Title: SAD1 (Pre-mRNA-splicing factor SAD1) in Saccharomyces cerevisiae

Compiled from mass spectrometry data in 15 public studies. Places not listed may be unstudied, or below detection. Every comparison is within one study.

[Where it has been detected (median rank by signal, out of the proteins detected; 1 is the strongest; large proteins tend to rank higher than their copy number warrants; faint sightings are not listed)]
- cultured cells; rank 2000 of 3800 (11 studies, middle half 1800 to 2300)

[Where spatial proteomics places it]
- nucleus; yeast cells

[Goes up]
- nitrogen limitation (C/N 50) vs carbon limitation — Saccharomyces cerevisiae chemostat cultures at dilution rate 0.2 per hour — 1.5-fold (n=2)

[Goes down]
- rpn4 deletion vs wild type, both untreated — wild-type Saccharomyces cerevisiae cells grown in SCD medium — 1.7-fold (n=4)
- 2 ug/ml tunicamycin (3 h) vs untreated — whole-cell homogenate of Saccharomyces cerevisiae (strain SSY122) cells grown in SCD medium — quantified only in untreated (n=3)

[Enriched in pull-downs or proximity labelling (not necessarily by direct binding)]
- Lsm7-TAP pull-down vs total extract — TAP-tag purifications from Saccharomyces cerevisiae cells vs total protein extract of Saccharomyces cerevisiae cells — 150-fold (n=3)
- DestniID-Odc1 proximity labeling vs empty-vector control — streptavidin pull-downs of desthiobiotin-labeled proteins from Saccharomyces cerevisiae cells — quantified only in DestniID-Odc1 (n=3)